SRSF6 (Serine and arginine rich splicing factor 6), Canis lupus

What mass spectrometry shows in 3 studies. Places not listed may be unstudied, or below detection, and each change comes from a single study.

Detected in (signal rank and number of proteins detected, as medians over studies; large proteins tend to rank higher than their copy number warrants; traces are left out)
endothelial colony-forming cells [rank 610 of 7200 (1 study)]

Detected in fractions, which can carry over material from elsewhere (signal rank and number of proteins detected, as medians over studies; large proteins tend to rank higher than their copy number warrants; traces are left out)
dog uterine stromal cells, extracellular vesicles [rank 200 of 2200 (1 study)]
MDCK cells, extracellular vesicles [rank 160 of 780 (1 study)]